## Glycine max LOC100783318 – Alcohol dehydrogenase

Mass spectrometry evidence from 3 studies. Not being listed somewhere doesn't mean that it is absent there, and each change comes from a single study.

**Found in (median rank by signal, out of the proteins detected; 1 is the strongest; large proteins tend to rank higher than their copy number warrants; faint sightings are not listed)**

* miso (microbial community with Glycine max)	#500 of 1200 (1 study)
* alternative protein food	#1200 of 4300 (1 study)

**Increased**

* roots including hypocotyl of 4-day-old soybean seedlings, cultivar Enrei; flooding (2 days) vs non-flooded, in wild type: 240-fold (n=3)
* roots including hypocotyl of 4-day-old soybean seedlings, flooding-tolerant mutant line; flooding (2 days) vs non-flooded, in mutant line: 110-fold (n=3)